# Senp2 – Sentrin-specific protease 2, Rattus norvegicus

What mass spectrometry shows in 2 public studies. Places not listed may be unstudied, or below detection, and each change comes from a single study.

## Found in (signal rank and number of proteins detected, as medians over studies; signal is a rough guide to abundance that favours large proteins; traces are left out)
INS-1E cells: rank 4600 of 10000 (1 study)

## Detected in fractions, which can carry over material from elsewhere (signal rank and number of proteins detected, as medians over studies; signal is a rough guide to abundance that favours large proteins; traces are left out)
INS-1E cells, nucleus: rank 940 of 9300 (1 study)

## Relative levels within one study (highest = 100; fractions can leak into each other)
fractions of INS-1E cells: nucleus 100, whole 7, membranes 3

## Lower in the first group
rat INS-1E insulinoma cells; thapsigargin 200 nM (24 h) vs untreated: 1.4-fold (n=2)

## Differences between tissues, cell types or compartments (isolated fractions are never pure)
Rattus norvegicus INS-1E cells; membrane fraction vs total lysate: 2.8-fold lower (n=3)
Rattus norvegicus INS-1E cells; nucleus vs total lysate: 14-fold higher (n=3)